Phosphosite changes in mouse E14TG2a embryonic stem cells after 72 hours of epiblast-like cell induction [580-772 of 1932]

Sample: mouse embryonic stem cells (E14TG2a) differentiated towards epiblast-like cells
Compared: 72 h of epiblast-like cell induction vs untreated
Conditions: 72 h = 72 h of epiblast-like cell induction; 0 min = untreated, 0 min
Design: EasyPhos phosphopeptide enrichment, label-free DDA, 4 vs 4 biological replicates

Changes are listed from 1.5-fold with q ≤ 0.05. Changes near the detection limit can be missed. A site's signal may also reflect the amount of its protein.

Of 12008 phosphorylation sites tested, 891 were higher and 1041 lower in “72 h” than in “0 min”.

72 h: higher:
Gene name	Site	Accession	Description	Factor	Replicates agreeing
Nes	S565	Q6P5H2	Nestin	6.3-fold	4/4
Map7d1	S544	A2AJI0	MAP7 domain-containing protein 1	6.2-fold	4/4
Pkp2	S151	Q9CQ73	Plakophilin-2	6.2-fold	4/4
Utf1	S128	Q6J1H4	Undifferentiated embryonic cell transcription factor 1	6.2-fold	4/4
Lad1	S328	P57016	Ladinin-1	6.2-fold	3/3
Dtd1	S197	Q9DD18	D-aminoacyl-tRNA deacylase 1	6.2-fold	4/4
Rpl29	S138	P47915	Large ribosomal subunit protein eL29	6.1-fold	4/4
Rps6ka6	S392	Q7TPS0	Ribosomal protein S6 kinase	6.1-fold	4/4
Larp4b	S518	Q6A0A2	La-related protein 4B	6-fold	2/2
Gemin5	S1414	Q8BX17	Gem-associated protein 5	6-fold	4/4
Supt16	S982	G3X956	FACT complex subunit SPT16	6-fold	4/4
Eif3b	S84	Q8JZQ9	Eukaryotic translation initiation factor 3 subunit B	5.9-fold	4/4
Map1b	S1793	P14873	Microtubule-associated protein 1B	5.9-fold	4/4
Rrp1	T319	P56183	Ribosomal RNA processing protein 1 homolog A	5.9-fold	4/4
L3mbtl3	S605	Q8BLB7	Lethal(3)malignant brain tumor-like protein 3	5.9-fold	4/4
Plekhg2	S1277	Q6KAU7	Pleckstrin homology domain-containing family G member 2	5.9-fold	2/2
Tcf12	S89	Q61286	Transcription factor 12	5.9-fold	3/3
Pkp2	S154	Q9CQ73	Plakophilin-2	5.9-fold	4/4
Gtpbp4	S558	Q99ME9	GTP-binding protein 4	5.9-fold	4/4
Arid1a	S699	A2BH40	AT-rich interactive domain-containing protein 1A	5.9-fold	4/4
Tomm22	S15	Q9CPQ3	Mitochondrial import receptor subunit TOM22 homolog	5.9-fold	4/4
Tfe3	S553	Q64092	Transcription factor E3	5.9-fold	4/4
Znf423	S612	Q80TS5	Zinc finger protein 423	5.9-fold	4/4
Tmcc3	S46	Q8R310	Transmembrane and coiled-coil domain protein 3	5.8-fold	2/2
Srrm2	S1517	Q8BTI8	Serine/arginine repetitive matrix protein 2	5.8-fold	4/4
Znf423	S55	Q80TS5	Zinc finger protein 423	5.8-fold	4/4
Znf423	S58	Q80TS5	Zinc finger protein 423	5.8-fold	4/4
Ajuba	S246	Q91XC0	LIM domain-containing protein ajuba	5.7-fold	4/4
Arhgef2	S931	Q60875	Rho guanine nucleotide exchange factor 2	5.7-fold	4/4
Znf423	S622	Q80TS5	Zinc finger protein 423	5.7-fold	4/4
Sbno1	S691	Q689Z5	Protein strawberry notch homolog 1	5.7-fold	4/4
Sbno1	S690	Q689Z5	Protein strawberry notch homolog 1	5.7-fold	4/4
Bcl2l13	S347	P59017	Bcl-2-like protein 13	5.7-fold	4/4
Dcaf5	S528	Q80T85	DDB1- and CUL4-associated factor 5	5.6-fold	4/4
Tbc1d15	S201	Q9CXF4	TBC1 domain family member 15	5.6-fold	4/4
Irs2	S556	P81122	Insulin receptor substrate 2	5.6-fold	3/3
Tjp3	S103	Q9QXY1	Tight junction protein ZO-3	5.6-fold	4/4
Map1b	S989	P14873	Microtubule-associated protein 1B	5.6-fold	4/4
Utf1	S15	Q6J1H4	Undifferentiated embryonic cell transcription factor 1	5.6-fold	4/4
U2surp	S932	Q6NV83	U2 snRNP-associated SURP motif-containing protein	5.6-fold	4/4
H2ax	S140	P27661	Histone H2AX	5.5-fold	4/4
Cbx5	S14	Q61686	Chromobox protein homolog 5	5.5-fold	3/3
Lad1	S38	P57016	Ladinin-1	5.5-fold	4/4
Cdca7l	S136	Q922M5	Cell division cycle-associated 7-like protein	5.4-fold	3/3
Cdca7l	S135	Q922M5	Cell division cycle-associated 7-like protein	5.4-fold	3/3
Dnttip2	S17	Q8R2M2	Deoxynucleotidyltransferase terminal-interacting protein 2	5.4-fold	3/3
Tcof1	S433	O08784	Treacle protein	5.4-fold	4/4
Fsaf1	S51	Q8CIL4	40S small subunit processome assembly factor 1	5.3-fold	4/4
Utf1	S12	Q6J1H4	Undifferentiated embryonic cell transcription factor 1	5.3-fold	4/4
Tomm34	S186	Q9CYG7	Mitochondrial import receptor subunit TOM34	5.3-fold	4/4
Cgnl1	S199	Q6AW69	Cingulin-like protein 1	5.2-fold	4/4
Larp1	S743	Q6ZQ58	La-related protein 1	5.2-fold	4/4
Ajuba	S272	Q91XC0	LIM domain-containing protein ajuba	5.2-fold	4/4
Rbm3	S133	O89086	RNA-binding protein 3	5.2-fold	3/3
Sbno1	S687	Q689Z5	Protein strawberry notch homolog 1	5.1-fold	4/4
Ajuba	S146	Q91XC0	LIM domain-containing protein ajuba	5.1-fold	4/4
Mcm3	T735	P25206	DNA replication licensing factor MCM3	5.1-fold	4/4
Suv39h2	S451	Q9EQQ0	Histone-lysine N-methyltransferase SUV39H2	5-fold	4/4
Fbxo38	T592	Q8BMI0	F-box only protein 38	5-fold	2/2
Chd8	S2222	Q09XV5	Chromodomain-helicase-DNA-binding protein 8	5-fold	4/4
Nherf1	S289	P70441	Na(+)/H(+) exchange regulatory cofactor NHE-RF1	5-fold	4/4
Kif21b	S1168	Q9QXL1	Kinesin-like protein KIF21B	5-fold	4/4
Hdac1	S423	O09106	Histone deacetylase 1	5-fold	4/4
Map1b	S1789	P14873	Microtubule-associated protein 1B	5-fold	4/4
Clasp2	S465	Q8BRT1	CLIP-associating protein 2	5-fold	4/4

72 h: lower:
Symbol	Site	Accession	Protein	Factor	Replicates agreeing
Prrc2b	S226	Q7TPM1	Protein PRRC2B	5.6-fold	4/4
Dst	S7186	Q91ZU6	Dystonin	5.6-fold	3/3
Jade1	S735	Q6ZPI0	Protein Jade-1	5.6-fold	4/4
Gipc1	T238	Q9Z0G0	PDZ domain-containing protein GIPC1	5.5-fold	4/4
Ulk1	S622	O70405	Serine/threonine-protein kinase ULK1	5.5-fold	4/4
Cd80	S290	Q00609	T-lymphocyte activation antigen CD80	5.5-fold	3/3
Plekho2	S395	Q8K124	Pleckstrin homology domain-containing family O member 2	5.5-fold	2/2
Fip1l1	T495	D3Z4V2	Pre-mRNA 3'-end-processing factor FIP1	5.5-fold	3/3
Mtss1	S320	Q8R1S4	Protein MTSS 1	5.5-fold	2/2
Pak4	S148	Q8BTW9	Serine/threonine-protein kinase PAK 4	5.5-fold	3/3
Plcb3	S542	P51432	1-phosphatidylinositol 4,5-bisphosphate phosphodiesterase beta-3	5.5-fold	4/4
Enah	S144	Q03173	Protein enabled homolog	5.4-fold	2/2
Map4k4	S561	P97820	Mitogen-activated protein kinase kinase kinase kinase 4	5.4-fold	4/4
Reps1	S482	O54916	RalBP1-associated Eps domain-containing protein 1	5.4-fold	3/3
Brwd1	S1857	Q921C3	Bromodomain and WD repeat-containing protein 1	5.4-fold	4/4
Helz	S1247	Q6DFV5	Probable helicase with zinc finger domain	5.3-fold	2/2
Vim	S459	P20152	Vimentin	5.3-fold	4/4
Jade1	S704	Q6ZPI0	Protein Jade-1	5.3-fold	3/3
Slain2	S414	Q8CI08	SLAIN motif-containing protein 2	5.3-fold	3/3
Ticrr	T1159	Q8BQ33	Treslin	5.3-fold	2/2
Zmym3	S958 and/or S961	Q9JLM4	Zinc finger MYM-type protein 3	5.3-fold	3/3
Git1	S397	Q68FF6	ARF GTPase-activating protein GIT1	5.3-fold	3/3
Ccdc88c	S1575	Q6VGS5	Protein Daple	5.3-fold	3/3
Itsn1	S895	Q9Z0R4	Intersectin-1	5.2-fold	3/3
Dact2	S450	Q7TN08	Dapper homolog 2	5.2-fold	2/2
Q9CPS8	S24	Q9CPS8	Small membrane A-kinase anchor protein	5.2-fold	4/4
Paxip1	S230	Q6NZQ4	PAX-interacting protein 1	5.2-fold	4/4
Kif13b	T1653	E9Q4K7	Kinesin-like protein	5.2-fold	3/3
Msh6	S254	P54276	DNA mismatch repair protein Msh6	5.2-fold	4/4
Paxip1	S223	Q6NZQ4	PAX-interacting protein 1	5.1-fold	3/3
Renbp	S409	P82343	N-acylglucosamine 2-epimerase	5.1-fold	2/2
Nedd4l	S516	Q8CFI0	E3 ubiquitin-protein ligase NEDD4-like	5.1-fold	4/4
Aebp2	S214	Q9Z248	Zinc finger protein AEBP2	5.1-fold	3/3
Fnbp1	S296	Q80TY0	Formin-binding protein 1	5.1-fold	4/4
Dock5	S1788	B2RY04	Dedicator of cytokinesis protein 5	5.1-fold	2/2
Dlg5	S1222	E9Q9R9	Disks large homolog 5	5.1-fold	2/2
Prrc2b	S418	Q7TPM1	Protein PRRC2B	5.1-fold	3/3
Slc12a7	S62	Q9WVL3	Solute carrier family 12 member 7	5-fold	3/3
Csrp1	S192	P97315	Cysteine and glycine-rich protein 1	5-fold	4/4
Frmd4a	S785	Q8BIE6	FERM domain-containing protein 4A	5-fold	2/2
Macf1	S3082	E9PVY8	Microtubule-actin cross-linking factor 1	5-fold	4/4
Fkbp15	T1093	Q6P9Q6	FK506-binding protein 15	5-fold	3/3
Arhgap17	T734	Q3UIA2	Rho GTPase-activating protein 17	5-fold	3/3
Ulk1	S450	O70405	Serine/threonine-protein kinase ULK1	4.9-fold	4/4
Kmt2b	S639	O08550	Histone-lysine N-methyltransferase 2B	4.9-fold	2/2
Nsmce4a	S375	G3XA30	Non-structural maintenance of chromosomes element 4	4.9-fold	2/2
Sptbn1	S2339	Q62261	Spectrin beta chain, non-erythrocytic 1	4.9-fold	4/4
Myo9b	S1327	Q9QY06	Unconventional myosin-IXb	4.9-fold	4/4
Add3	S677	Q9QYB5	Gamma-adducin	4.8-fold	4/4
Epb4.1l1	S677	A2AUK5	Band 4.1-like protein 1	4.8-fold	3/3
Baz2b	S1437	A2AUY4	Bromodomain adjacent to zinc finger domain protein 2B	4.8-fold	4/4
Arhgap17	T736	Q3UIA2	Rho GTPase-activating protein 17	4.8-fold	4/4
Bag3	S404	Q9JLV1	BAG family molecular chaperone regulator 3	4.8-fold	4/4
Tle3	S240	Q08122	Transducin-like enhancer protein 3	4.8-fold	4/4
Lima1	S367	Q9ERG0	LIM domain and actin-binding protein 1	4.8-fold	3/3
Acss2	S267	Q9QXG4	Acetyl-coenzyme A synthetase, cytoplasmic	4.7-fold	3/3
Sptbn1	S2340	Q62261	Spectrin beta chain, non-erythrocytic 1	4.7-fold	3/3
Itprid2	S745	Q922B9	Protein ITPRID2	4.7-fold	3/3
Rap1gap2	S594	Q5SVL6	Rap1 GTPase-activating protein 2	4.7-fold	3/3
Kazn	S350	Q69ZS8	Kazrin	4.7-fold	4/4
Chd2	S1800 and/or S1806	E9PZM4	Chromodomain-helicase-DNA-binding protein 2	4.7-fold	3/3
Golga5	S116	Q9QYE6	Golgin subfamily A member 5	4.6-fold	3/3
Tfg	S198	Q9Z1A1	TFG protein	4.6-fold	4/4
Huwe1	S2595	Q7TMY8	E3 ubiquitin-protein ligase HUWE1	4.6-fold	4/4

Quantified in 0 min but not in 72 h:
Gene	Site	Accession	Protein	Replicates detected
Tmc8	S663	Q7TN58	Transmembrane channel-like protein 8	4/4
Trak1	S202	Q6PD31	Trafficking kinesin-binding protein 1	4/4
Atf7	S121	Q8R0S1	Cyclic AMP-dependent transcription factor ATF-7	4/4
Map3k8	S141	Q07174	Mitogen-activated protein kinase kinase kinase 8	4/4
Bora	S258	Q8BS90	Protein aurora borealis	4/4
Jakmip1	S387	Q8BVL9	Janus kinase and microtubule-interacting protein 1	4/4
Tmc8	S666	Q7TN58	Transmembrane channel-like protein 8	4/4
Axin2	S571	O88566	Axin-2	4/4
Slco4c1	S26	Q8BGD4	Solute carrier organic anion transporter family member 4C1	4/4
Phactr2	S278	B1AVN8	Phosphatase and actin regulator	4/4
Arih2	S352	Q9Z1K6	E3 ubiquitin-protein ligase ARIH2	4/4
Prrc2a	S1145	Q7TSC1	Protein PRRC2A	4/4
Tfeb	S465	Q9R210	Transcription factor EB	4/4
Prrt3	S789	Q6PE13	Proline-rich transmembrane protein 3	4/4
Tns1	S1461	E9Q0S6	Tensin-1	4/4
Slc6a6	S21	O35316	Sodium- and chloride-dependent taurine transporter	4/4
Epb4.1l1	S782	A2AUK5	Band 4.1-like protein 1	4/4
Unc13b	S1262	Q9Z1N9	Protein unc-13 homolog B	4/4
Zbtb43	S142	Q9DAI4	Zinc finger and BTB domain-containing protein 43	4/4
Togaram1	S866	Q6A070	TOG array regulator of axonemal microtubules protein 1	4/4
Klf2	T171 and/or S175	Q60843	Krueppel-like factor 2	4/4
Slc9a1	S707	Q61165	Sodium/hydrogen exchanger 1	4/4
Bora	S344	Q8BS90	Protein aurora borealis	4/4
Ulk1	S711	O70405	Serine/threonine-protein kinase ULK1	4/4
Mtss1	S279	Q8R1S4	Protein MTSS 1	4/4
Adam19	S820	O35674	Disintegrin and metalloproteinase domain-containing protein 19	4/4
Spast	S243	Q9QYY8	Spastin	4/4
Arid5b	S1032	Q8BM75	AT-rich interactive domain-containing protein 5B	4/4
Kif1b	S1054 and/or S1057	Q60575	Kinesin-like protein KIF1B	4/4
Pfkfb2	S496	P70265	6-phosphofructo-2-kinase/fructose-2,6-bisphosphatase 2	4/4
Bclaf3	S592	A2AG58	BCLAF1 and THRAP3 family member 3	4/4
Nol4l	S189	Q6DIB4	Nucleolar protein 4-like	4/4
Plekhg1	S549	F6S200	Pleckstrin homology domain containing, family G (with RhoGef domain) member 1	4/4
Tfeb	S468	Q9R210	Transcription factor EB	4/4
Prrc2c	T2625	Q3TLH4	Protein PRRC2C	4/4
Znf148	S665	Q61624	Zinc finger protein 148	4/4
Ksr1	S320	Q61097	Kinase suppressor of Ras 1	4/4
Sall3	S1288	Q62255	Sal-like protein 3	4/4
Mast2	S1348	E9Q1Q1	Microtubule-associated serine/threonine-protein kinase 2	4/4
Lrig1	S1066 and/or S1067	P70193	Leucine-rich repeats and immunoglobulin-like domains protein 1	4/4
Usp38	S575	Q8BW70	Ubiquitin carboxyl-terminal hydrolase 38	4/4
Atad2	S883	Q8CDM1	ATPase family AAA domain-containing protein 2	4/4
Cbarp	S290 and/or S295	Q66L44	Voltage-dependent calcium channel beta subunit-associated regulatory protein	4/4
Rnf213	S298	E9Q555	E3 ubiquitin-protein ligase RNF213	4/4
Cep170	S829	Q6A065	Centrosomal protein of 170 kDa	4/4
Fam117b	S268	Q3U3E2	Protein FAM117B	4/4
Ppip5k1	S959	A2ARP1	Inositol hexakisphosphate and diphosphoinositol-pentakisphosphate kinase 1	4/4
Abcc4	S661	E9Q236	ATP-binding cassette sub-family C member 4	4/4
Nhsl3	T160	A2A7S8	NHS-like protein 3	4/4
Phactr2	T95	B1AVN8	Phosphatase and actin regulator	4/4
Plpp1	S273	Q61469	Phospholipid phosphatase 1	4/4
Mtss1	S280	Q8R1S4	Protein MTSS 1	4/4
Zc3hav1	T263	D3Z5I1	Zinc finger CCCH-type antiviral protein 1	4/4
Akap1	S378	O08715	A-kinase anchor protein 1, mitochondrial	4/4
Q3UPC7	S336 and/or S338	Q3UPC7	Uncharacterized protein KIAA0825 homolog	4/4
Gli2	S1087	Q0VGT2	Zinc finger protein GLI2	4/4
Rbpj	S8	P31266	Recombining binding protein suppressor of hairless	4/4
Tns1	S154	E9Q0S6	Tensin-1	4/4
Vim	S430	P20152	Vimentin	4/4
Prrc2b	S120	Q7TPM1	Protein PRRC2B	4/4
Anln	S413	Q8K298	Anillin	4/4
Nhsl3	S159	A2A7S8	NHS-like protein 3	4/4
Mast2	S75	E9Q1Q1	Microtubule-associated serine/threonine-protein kinase 2	4/4
Adam19	S804	O35674	Disintegrin and metalloproteinase domain-containing protein 19	4/4